Title: Saccharomyces cerevisiae SWI/SNF global transcription activator complex subunit SWP82 (SWP82) [P43554]

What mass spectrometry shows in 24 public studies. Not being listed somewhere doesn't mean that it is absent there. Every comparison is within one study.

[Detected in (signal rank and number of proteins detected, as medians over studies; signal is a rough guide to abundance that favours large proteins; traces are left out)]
cultured cells — rank 2400 of 3900 (21 studies, middle half 2100 to 2700)

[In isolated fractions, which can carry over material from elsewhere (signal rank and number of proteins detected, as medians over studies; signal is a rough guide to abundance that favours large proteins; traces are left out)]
cultured cells, chromatin — rank 860 of 4300 (2 studies, 820 to 910)

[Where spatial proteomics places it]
nucleus — yeast cells

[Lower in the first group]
nitrogen limitation (C/N 30) vs carbon limitation, in Saccharomyces cerevisiae chemostat cultures at dilution rate 0.2 per hour: 1.3x (n=2)
nitrogen limitation (C/N 50) vs carbon limitation, in Saccharomyces cerevisiae chemostat cultures at dilution rate 0.2 per hour: 1.4x (n=2)
prior heat shock vs no heat shock, 1 h glucose starvation, in haploid Saccharomyces cerevisiae cells grown in SCD medium: 1.6x (n=4)